Bos taurus MGC151921 Odorant-binding protein-like [Q0IIA2]

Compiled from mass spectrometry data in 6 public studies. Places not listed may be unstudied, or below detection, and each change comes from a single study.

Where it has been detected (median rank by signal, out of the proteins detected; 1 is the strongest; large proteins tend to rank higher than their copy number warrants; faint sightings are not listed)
  submandibular gland — no. 240 of 3100 (1 study)
  milk — no. 97 of 400 (3 studies, 82 to 120)
  yogurt (microbial community with Bos taurus) — no. 190 of 580 (1 study)
  milk (Bos mutus with Bos taurus) — no. 180 of 410 (1 study)
  sour cream (microbial community with Bos taurus) — no. 190 of 400 (1 study)
  cottage cheese (microbial community with Bos taurus) — no. 270 of 700 (1 study)
  Brie cheese (microbial community with Bos taurus) — no. 540 of 1400 (1 study)
  kidney — no. 1600 of 5200 (1 study)

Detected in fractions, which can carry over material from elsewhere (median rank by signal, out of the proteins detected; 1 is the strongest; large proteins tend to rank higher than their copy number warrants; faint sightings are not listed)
  infant formula, extracellular vesicles — no. 52 of 480 (1 study)